**Phosphosite changes in human PC3 prostate cancer cells after 4 h of 10 µM KBU2046**

PC3 cells, a human prostate cancer line from a bone metastasis that grows independently of androgen, were exposed for 4 h to 10 µM KBU2046 or to DMSO vehicle. KBU2046 is a small molecule reported to block cell migration selectively without being cytotoxic. Phosphopeptides were enriched on titanium dioxide and quantified by TMT labelling, and treated and control cells from this time point were measured in the same multiplex.

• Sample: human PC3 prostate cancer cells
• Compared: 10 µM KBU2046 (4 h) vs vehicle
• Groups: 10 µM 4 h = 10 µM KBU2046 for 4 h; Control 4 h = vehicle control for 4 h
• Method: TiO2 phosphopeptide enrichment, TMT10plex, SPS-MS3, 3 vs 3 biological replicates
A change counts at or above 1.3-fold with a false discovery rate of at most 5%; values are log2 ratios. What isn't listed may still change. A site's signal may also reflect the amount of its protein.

Of 12132 phosphorylation sites compared, 15 were higher and 19 lower in “10 µM 4 h” than in “Control 4 h”.

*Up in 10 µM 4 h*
UIMC1 S29 [Q96RL1]: +1.4, 3/3 agree; CALU S44 [O43852]: +1.4, 3/3 agree; HIVEP2 S163+S166 [P31629]: +1.2, 3/3 agree; ASXL1 S430 [Q8IXJ9]: +1.1, 3/3 agree; PRRC2B S1185 [Q5JSZ5]: +0.8, 3/3 agree; PDIA6 S148 [Q15084]: +0.8, 3/3 agree; ZGPAT S373 [Q8N5A5]: +0.7, 3/3 agree; AHNAK S3362 [Q09666]: +0.7, 3/3 agree.
RIN1 S291+S292 [Q13671]: +0.7, 3/3 agree; ARFGAP2 S211 [Q8N6H7]: +0.6, 3/3 agree; MAP3K2 S294 [Q9Y2U5]: +0.6, 3/3 agree; DDX5 S30 [P17844]: +0.6, 3/3 agree; JCAD S1225 [Q9P266]: +0.6, 3/3 agree; ACAP2 S384+S387 [Q15057]: +0.5, 3/3 agree; YES1/FYN/SRC Y426 [P07947]: +0.5, 3/3 agree.

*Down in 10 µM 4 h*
KMT2A S518 [Q03164]: -2.2, 3/3 agree; PHF2 S1059 [O75151]: -1.9, 3/3 agree; H1-0 T153 [P07305]: -1.8, 3/3 agree; XPC S883+S884 [Q01831]: -1.8, 3/3 agree; GTPBP4 S468+S470 [Q9BZE4]: -1.2, 3/3 agree; KMT2A S142+S153 [Q03164]: -1.2, 3/3 agree; AHCTF1 S1160 [Q8WYP5]: -1.1, 3/3 agree; AHCTF1 T1210+S1218+S1222 [Q8WYP5]: -0.9, 3/3 agree; CCDC137 S19 [Q6PK04]: -0.9, 3/3 agree; RRP1B T515 [Q14684]: -0.8, 3/3 agree; MECP2 S229 [P51608]: -0.8, 3/3 agree; ABCC1 S921 [P33527]: -0.6, 3/3 agree; RRP12 S1080 [Q5JTH9]: -0.6, 3/3 agree.
RRP12 S1072+S1080 [Q5JTH9]: -0.6, 3/3 agree; NES S713 [P48681]: -0.6, 3/3 agree; LEMD3 S259+S261 [Q9Y2U8]: -0.5, 3/3 agree; RRP1B S350 [Q14684]: -0.5, 3/3 agree; PCYT1A S323 [P49585]: -0.5, 3/3 agree; NES S746 [P48681]: -0.4, 3/3 agree.

Many of the sites that fall sit on nucleolar ribosome-biogenesis factors (RRP1B, RRP12, GTPBP4, CCDC137) and chromatin regulators (KMT2A, PHF2, histone H1.0, MECP2). Rising sites include ones on the ER-lumen proteins calumenin and PDIA6 and the activation-loop tyrosine shared by YES1, FYN and SRC. Total protein was not measured in parallel, so some shifts may reflect protein abundance rather than phosphorylation.